## S-phase kinase-associated protein 1 (A0A1D5R1M9), Macaca mulatta

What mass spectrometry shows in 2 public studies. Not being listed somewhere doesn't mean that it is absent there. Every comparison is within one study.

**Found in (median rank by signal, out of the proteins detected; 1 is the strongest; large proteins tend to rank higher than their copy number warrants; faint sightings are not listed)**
• fallopian tube | #430 of 6400 (1 study)
• superior temporal gyrus | #500 of 6000 (1 study)
• thymus | #550 of 6800 (1 study)
• hypothalamus | #530 of 6100 (1 study)
• hippocampus | #520 of 5800 (1 study)
• adrenal gland | #640 of 7100 (1 study)
• ovary | #540 of 4400 (1 study)
• supramarginal gyrus | #740 of 6200 (1 study)
• kidney | #720 of 5900 (1 study)
• lung | #750 of 6200 (1 study)
• skin of back | #700 of 5300 (1 study)
• cecum | #790 of 6500 (1 study)
• femoral artery | #620 of 3500 (1 study)
• aortic arch | #750 of 4800 (1 study)
• thyroid gland | #790 of 5000 (1 study)
• uterus | #790 of 4800 (1 study)
• duodenum | #880 of 5900 (1 study)
• femoral vein | #690 of 3300 (1 study)
• ileocecum | #950 of 5300 (1 study)
• stomach | #1100 of 6600 (1 study)
• heart | #860 of 3300 (1 study)
• carotid artery | #1000 of 4500 (1 study)
• pancreas | #1200 of 5300 (1 study)
• facial skin | #1200 of 3400 (1 study)
• liver | #1600 of 4900 (1 study)
• seminal plasma | #1000 of 1600 (1 study)